SSHG_02074 Uncharacterized protein in Streptomyces albus

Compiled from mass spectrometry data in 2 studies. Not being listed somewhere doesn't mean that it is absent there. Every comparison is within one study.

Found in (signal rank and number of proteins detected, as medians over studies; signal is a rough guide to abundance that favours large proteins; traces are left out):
- cultured cells — #990 of 2200 (1 study)

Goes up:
- 1 copy of CYP119 vs control strain without CYP119 [Streptomyces albus cultures grown in test tubes for 1 day]: quantified only in 1 copy (n=6)
- 3 copies of CYP119 vs control strain without CYP119 [Streptomyces albus cultures grown in test tubes for 1 day]: quantified only in 3 copies (n=6)